# Streptococcus pneumoniae SPD_1984 Hypersensitive-induced reaction protein 4 [A0A0H2ZQC2]

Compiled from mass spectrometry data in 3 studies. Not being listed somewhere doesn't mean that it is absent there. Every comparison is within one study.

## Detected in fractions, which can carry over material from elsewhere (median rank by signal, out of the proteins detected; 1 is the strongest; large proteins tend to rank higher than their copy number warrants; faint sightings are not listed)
cultured cells, extracellular vesicles | no. 21 of 660 (1 study)

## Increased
SPD_0839 overexpression vs empty plasmid control, in Streptococcus pneumoniae serotype 2 strain D39 cells: 1.7-fold (n=3)

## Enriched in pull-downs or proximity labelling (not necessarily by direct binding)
GpsB-FLAG pull-down vs untagged wild-type mock pull-down, in anti-FLAG pull-downs from formaldehyde-crosslinked Streptococcus pneumoniae D39 cells grown in BHI medium: 2.4-fold (n=3)